Protein content of human monocyte-derived macrophages exposed to SARS-CoV-2 or apoptotic bodies [1-534 of 5876]

Monocytes from human blood donors were differentiated into macrophages, the main macrophage type in the lung during severe COVID-19. The macrophages were left untreated or given SARS-CoV-2 alone, apoptotic bodies from uninfected cells, or apoptotic bodies from SARS-CoV-2-infected cells, and whole-cell lysates were collected 48 hours later. Apoptotic bodies are large vesicles shed by dying cells that macrophages engulf by efferocytosis, and the study proposes this as a route of viral entry into macrophages. This list pools all four conditions.

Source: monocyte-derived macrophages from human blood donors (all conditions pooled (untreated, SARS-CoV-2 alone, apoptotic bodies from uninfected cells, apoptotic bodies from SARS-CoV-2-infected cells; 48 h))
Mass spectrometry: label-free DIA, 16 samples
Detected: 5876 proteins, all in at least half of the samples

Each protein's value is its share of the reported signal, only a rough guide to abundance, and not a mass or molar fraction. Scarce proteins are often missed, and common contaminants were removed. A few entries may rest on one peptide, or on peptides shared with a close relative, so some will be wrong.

rank	symbol	share (%)
1	ACTB	9.4
2	PKM	1.7
3	GAPDH	1.6
4	LCP1	1.4
5	ACTA2	1.4
6	ANXA2	0.92
7	HSP90AB1	0.87
8	LGALS3	0.78
9	CAPG	0.75
10	TUBA1C	0.7
11	PFN1	0.62
12	YWHAG	0.59
13	FLNA	0.57
14	HSPA8	0.56
15	TGM2	0.55
16	HSP90AA1	0.52
17	TUBB6	0.51
18	ANXA5	0.51
19	PRDX1	0.45
20	PLEC	0.43
21	ENO1	0.43
22	MSN	0.38
23	VAT1	0.37
24	CALR	0.37
25	GSN	0.36
26	PGK1	0.36
27	PGD	0.36
28	PPIA	0.35
29	CTSD	0.34
30	VIM	0.34
31	ALDOA	0.32
32	CLIC1	0.32
33	CFL1	0.32
34	ATP5F1A	0.32
35	FABP5	0.31
36	ATP5F1B	0.31
37	HSPA5	0.3
38	TFRC	0.29
39	CSTB	0.29
40	TPM4	0.29
41	PRDX6	0.28
42	G6PD	0.28
43	AHNAK	0.28
44	TUBB	0.27
45	PGAM1	0.27
46	HLA-A	0.27
47	ANXA1	0.26
48	RAC1	0.26
49	GSTO1	0.25
50	SH3BGRL3	0.25
51	NCEH1	0.25
52	HSP90B1	0.24
53	WDR1	0.24
54	RPS27A	0.23
55	CTSB	0.22
56	HSPA9	0.22
57	LASP1	0.22
58	P4HB	0.22
59	ARPC4	0.21
60	TALDO1	0.2
61	LAMP1	0.2
62	PDIA3	0.2
63	CTSS	0.2
64	EEF2	0.19
65	ACTR2	0.19
66	CAP1	0.19
67	S100A6	0.19
68	ACTN1	0.19
69	RTN4	0.19
70	TUBB4A	0.18
71	ACTR3	0.18
72	ARHGDIA	0.18
73	YWHAZ	0.17
74	S100A11	0.17
75	CLTC	0.17
76	LTA4H	0.17
77	BAG3	0.16
78	CYP27A1	0.16
79	TPI1	0.16
80	IDH1	0.15
81	LSP1	0.15
82	MYH9	0.15
83	RAB8A	0.15
84	TKT	0.15
85	EIF4A1	0.15
86	GPNMB	0.15
87	COTL1	0.15
88	MDH2	0.15
89	ATP6V1A	0.15
90	CDC42	0.15
91	RAC2	0.15
92	WARS1	0.14
93	ITGB2	0.14
94	GSTP1	0.14
95	ARHGDIB	0.14
96	ATP6V1B2	0.14
97	ARF1	0.14
98	ARPC3	0.14
99	PDIA6	0.14
100	ASAH1	0.14
101	TPM3	0.14
102	RAB14	0.14
103	PSMD3	0.13
104	CANX	0.13
105	ZYX	0.13
106	NME1	0.13
107	CES1	0.13
108	FTL	0.13
109	TYMP	0.13
110	FERMT3	0.13
111	RAB7A	0.13
112	SLC25A5	0.13
113	PPIB	0.13
114	KYNU	0.13
115	VCP	0.12
116	IFI30	0.12
117	HSPB1	0.12
118	HK3	0.12
119	GDI2	0.11
120	CA2	0.11
121	STIP1	0.11
122	BCAP31	0.11
123	CNDP2	0.11
124	GM2A	0.11
125	CAPZA1	0.11
126	TAGLN2	0.11
127	CORO1C	0.11
128	HLA-C	0.11
129	RPS3	0.1
130	PLS3	0.1
131	ATP1A1	0.1
132	ATP5MG	0.1
133	HM13	0.1
134	LDHA	0.1
135	HADHB	0.099
136	MVP	0.098
137	RAP1B	0.098
138	RNH1	0.098
139	HLA-B	0.097
140	MYL6	0.096
141	LGALS1	0.096
142	YWHAB	0.095
143	H2AC4	0.094
144	HLA-DRA	0.094
145	GSR	0.094
146	TUBA3C	0.093
147	OGT	0.091
148	ITGAM	0.091
149	PTPN6	0.091
150	MDH1	0.091
151	HSPD1	0.09
152	PLEK	0.09
153	RPSA	0.09
154	BLVRB	0.088
155	HNRNPH1	0.088
156	HLA-DRB1	0.087
157	SOD2	0.087
158	ERP29	0.087
159	ANXA11	0.087
160	IQGAP1	0.087
161	FABP3	0.086
162	ALOX5AP	0.085
163	LAMP2	0.085
164	SQOR	0.083
165	TLN1	0.083
166	CD44	0.083
167	FBXO42	0.082
168	RPN1	0.082
169	P0DOX7	0.081
170	CTSZ	0.08
171	HSPA1A	0.08
172	RAB10	0.08
173	YWHAE	0.08
174	ACTBL2	0.08
175	HNRNPK	0.079
176	PRDX3	0.078
177	CYBB	0.077
178	TXNRD1	0.077
179	ARPC5	0.077
180	MYOF	0.076
181	GPI	0.076
182	LDHB	0.076
183	CAPZB	0.075
184	RAB1A	0.075
185	HSD17B4	0.075
186	APRT	0.074
187	AKR1A1	0.074
188	CD63	0.073
189	GANAB	0.073
190	PEBP1	0.073
191	KCTD12	0.072
192	SCARB2	0.072
193	S100A8	0.072
194	PPP2CA	0.071
195	RHOA	0.07
196	UBA1	0.07
197	EEF1G	0.069
198	CRABP2	0.069
199	BSG	0.068
200	GNAI2	0.068
201	PHB1	0.068
202	ARPC2	0.067
203	FKBP1A	0.067
204	GSTK1	0.067
205	NAGK	0.067
206	CORO1B	0.066
207	PDIA4	0.066
208	LAP3	0.066
209	RACK1	0.065
210	TWF2	0.065
211	PSAP	0.064
212	OVCA2	0.064
213	NME2	0.064
214	DDOST	0.064
215	AHCY	0.064
216	TUBB4B	0.064
217	RAN	0.063
218	ITGAX	0.063
219	ST13	0.063
220	HEXB	0.061
221	SLC3A2	0.061
222	SAMHD1	0.061
223	PARK7	0.06
224	TXN	0.06
225	CS	0.06
226	ACAA2	0.059
227	ACTN4	0.059
228	LMAN1	0.058
229	NANS	0.058
230	VDAC1	0.058
231	SPN	0.058
232	ARL6IP5	0.058
233	HADHA	0.058
234	CORO1A	0.057
235	SEPTIN9	0.057
236	ARF4	0.057
237	PDXK	0.057
238	VPS26A	0.056
239	ALDH1A1	0.056
240	PHB2	0.056
241	S100A4	0.055
242	FHIP2A	0.055
243	H4C1	0.055
244	GNA13	0.055
245	ARPC1B	0.055
246	PPP1R2	0.054
247	ACADVL	0.054
248	CAND1	0.053
249	HVCN1	0.053
250	PSMA1	0.053
251	TSPO	0.053
252	PSMB1	0.052
253	SND1	0.052
254	PLIN3	0.052
255	ACTA1	0.052
256	ARL8B	0.052
257	CYBA	0.052
258	DLST	0.052
259	ACO2	0.051
260	PPP3CA	0.051
261	MCM2	0.051
262	LGALS9	0.051
263	ACP5	0.051
264	TMSB4X	0.051
265	PSMD13	0.05
266	ACSL1	0.05
267	PRKCSH	0.05
268	ITGB1	0.05
269	TPP1	0.049
270	ATP6V1E1	0.049
271	PLIN2	0.049
272	HNRNPA2B1	0.049
273	SEC23B	0.049
274	STX12	0.048
275	ATP6V0D1	0.048
276	RAB5C	0.048
277	PITRM1	0.048
278	MT-CO2	0.048
279	EFHD2	0.047
280	PLD3	0.047
281	CYB5R3	0.047
282	P0DOX8	0.047
283	PTPRC	0.047
284	SLC25A3	0.047
285	RNPEP	0.046
286	SSR1	0.046
287	STAT1	0.046
288	PRDX5	0.046
289	TUFM	0.046
290	RAB11B	0.046
291	VASP	0.045
292	CD9	0.045
293	BLVRA	0.045
294	GALM	0.045
295	GLRX	0.045
296	ANXA4	0.045
297	VDAC2	0.045
298	EEF1D	0.045
299	EEF1B2	0.045
300	ATG16L1	0.045
301	COX4I1	0.044
302	POR	0.044
303	ACTG1	0.044
304	HSPA4	0.044
305	ESYT1	0.044
306	ATP2A2	0.044
307	MYL12B	0.043
308	PCBP1	0.043
309	SERPINB1	0.043
310	RPN2	0.043
311	SIRPA	0.043
312	HSP90AB3P	0.043
313	PSMB2	0.043
314	PGLS	0.043
315	ATP1B1	0.043
316	PSMA4	0.042
317	SLC25A6	0.042
318	PSMC3	0.042
319	VPS16	0.042
320	NCF2	0.042
321	COPA	0.042
322	CCT8	0.042
323	CLPX	0.042
324	CYRIB	0.042
325	PSME1	0.042
326	APOE	0.042
327	FABP4	0.042
328	DOCK2	0.041
329	COPB2	0.041
330	ATP5PD	0.041
331	PARVG	0.041
332	TMED9	0.041
333	TRPV2	0.041
334	COG3	0.041
335	ATP5PO	0.041
336	CCT3	0.04
337	PEPD	0.04
338	ATP5MF	0.04
339	S100A9	0.04
340	VCL	0.04
341	ATP1B3	0.039
342	RPS10	0.039
343	YWHAQ	0.039
344	STX7	0.039
345	NAP1L1	0.039
346	DENND4C	0.039
347	H3C15	0.039
348	FLNB	0.039
349	ACOT7	0.039
350	CBR1	0.039
351	PRKAR1A	0.039
352	FH	0.038
353	CCT6A	0.038
354	ACADM	0.038
355	TUBB2A	0.038
356	GLS	0.038
357	MAN2B1	0.038
358	POLR2A	0.038
359	GLUD1	0.038
360	SEC22B	0.038
361	CYFIP1	0.038
362	CAT	0.038
363	TBXAS1	0.038
364	PCK2	0.037
365	ATP6V1H	0.037
366	ACAT2	0.037
367	CCT2	0.037
368	UBE2N	0.037
369	DYNC1H1	0.037
370	TMEM33	0.037
371	HYOU1	0.036
372	EVL	0.036
373	ATP5F1C	0.036
374	OSTF1	0.036
375	PPT1	0.036
376	RAB2A	0.036
377	RPL27A	0.036
378	LRPPRC	0.036
379	HABP2	0.036
380	CDC37	0.035
381	DAD1	0.035
382	PRDX4	0.035
383	SMC2	0.035
384	TCP1	0.035
385	AHCYL1	0.035
386	STT3A	0.035
387	CCT4	0.035
388	IDH2	0.035
389	TMEM109	0.035
390	GAA	0.035
391	PSMC4	0.035
392	ERO1A	0.035
393	TAPBP	0.034
394	MGST2	0.034
395	ETHE1	0.034
396	FCER1G	0.034
397	PPP2R1A	0.034
398	PSMA6	0.034
399	PSME2	0.034
400	CD53	0.034
401	CAPN1	0.034
402	RPLP1	0.034
403	SH3BGRL	0.034
404	DNM2	0.034
405	SLC30A1	0.034
406	CHI3L1	0.034
407	PDCD6IP	0.033
408	NSF	0.033
409	VAPA	0.033
410	UGP2	0.033
411	FGR	0.033
412	HSPE1	0.033
413	NARS1	0.033
414	RPS12	0.032
415	LIPA	0.032
416	SAR1A	0.032
417	RPL5	0.032
418	KPNB1	0.032
419	RAB18	0.032
420	CKAP4	0.032
421	DPYSL2	0.032
422	H2BC18	0.032
423	LPXN	0.032
424	EIF3A	0.032
425	GCHFR	0.032
426	DCTN1	0.032
427	GNB1	0.032
428	AP2A1	0.032
429	TGFBRAP1	0.031
430	ITGA5	0.031
431	PYCARD	0.031
432	IMPA1	0.031
433	EZR	0.031
434	PGM2	0.031
435	VDAC3	0.031
436	LMAN2	0.031
437	PSMA7	0.031
438	MTPN	0.031
439	EML4	0.031
440	UQCRC1	0.031
441	SEPTIN7	0.031
442	MIF	0.031
443	ERP44	0.031
444	ANXA6	0.031
445	ACSL4	0.031
446	CREG1	0.03
447	CALU	0.03
448	QARS1	0.03
449	RPL11	0.03
450	GLRX3	0.03
451	PSMA3	0.03
452	COPB1	0.03
453	FCGRT	0.03
454	EIF5A	0.03
455	UBE2L3	0.03
456	AKR1B1	0.03
457	SNX2	0.03
458	RPS14	0.03
459	MFSD12	0.03
460	HPCAL1	0.03
461	PYGL	0.029
462	GRB2	0.029
463	APEH	0.029
464	TPD52L2	0.029
465	CLIC4	0.029
466	AP3B1	0.029
467	ECH1	0.029
468	NACA	0.029
469	APOL2	0.029
470	USO1	0.029
471	ATP5PB	0.029
472	PSMA2	0.029
473	SLC1A4	0.029
474	MRC1	0.029
475	LRRC59	0.029
476	PI4K2A	0.029
477	EPB41L1	0.029
478	GLA	0.029
479	ATP6V1G1	0.029
480	S100A10	0.029
481	REEP5	0.029
482	UQCRC2	0.029
483	GOT2	0.028
484	SERPINB6	0.028
485	EHD4	0.028
486	XRCC6	0.028
487	EIF3K	0.028
488	VPS35	0.028
489	COLGALT1	0.028
490	ACOT1	0.028
491	CAPZA2	0.028
492	MGST3	0.028
493	GPX1	0.028
494	PCBP2	0.028
495	PTMA	0.028
496	RAP2B	0.028
497	VARS1	0.028
498	UFD1	0.028
499	LONP1	0.028
500	GET3	0.028
501	RSU1	0.028
502	MTHFD1	0.028
503	C5AR1	0.027
504	MICAL1	0.027
505	LYZ	0.027
506	ANP32A	0.027
507	DDX39B	0.027
508	SFXN3	0.027
509	ACO1	0.027
510	DECR1	0.027
511	HSPH1	0.027
512	ATIC	0.027
513	SNX3	0.027
514	TRAP1	0.027
515	EIF4H	0.027
516	CD36	0.027
517	DLD	0.027
518	C3	0.027
519	DHRS7	0.027
520	CAPN7	0.027
521	BCAT1	0.027
522	PSMB3	0.027
523	RTN3	0.027
524	SLC1A5	0.026
525	ELOB	0.026
526	CDK2	0.026
527	SQSTM1	0.026
528	PNP	0.026
529	STAT3	0.026
530	RBM25	0.026
531	DPP3	0.026
532	CHIT1	0.026
533	TCIRG1	0.026
534	HK1	0.026

The most abundant proteins are cytoskeletal components (actin, plastin-2, tubulins, filamin-A, profilin-1) and glycolytic enzymes (pyruvate kinase, GAPDH, enolase, aldolase, PGK1), as expected for cultured macrophages. Macrophage-associated proteins such as galectin-3, macrophage-capping protein, transglutaminase 2, FABP5 and cathepsin D also rank high. The high smooth-muscle actin signal probably reflects peptides shared with cytoplasmic actin rather than smooth-muscle contamination. The 16 replicates come from macrophages of only five donors, so they are not 16 independent individuals.